LOC100796192 – Dolichyl-diphosphooligosaccharide--protein glycosyltransferase subunit 1 in Glycine max

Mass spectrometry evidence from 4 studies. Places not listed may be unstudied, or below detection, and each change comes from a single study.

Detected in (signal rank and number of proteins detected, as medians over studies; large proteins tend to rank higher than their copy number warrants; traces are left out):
radicle — no. 1300 of 3100 (1 study)
root — no. 1800 of 5500 (1 study)
alternative protein food — no. 2000 of 4300 (1 study)
leaf — no. 3100 of 7200 (1 study)